TG 41:2

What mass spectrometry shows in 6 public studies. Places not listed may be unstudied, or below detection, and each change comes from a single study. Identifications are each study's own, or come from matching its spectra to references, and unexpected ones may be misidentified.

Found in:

liver (Mus musculus): 3 studies
inguinal adipose tissue (Mus musculus): 1 study
perigonadal adipose tissue (Mus musculus): 1 study
blood serum (Rattus norvegicus): 1 study

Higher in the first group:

lauric acid-rich diet vs normal chow, both with vehicle [plasma of female mice with experimental autoimmune encephalomyelitis]: 9.1x (n=9)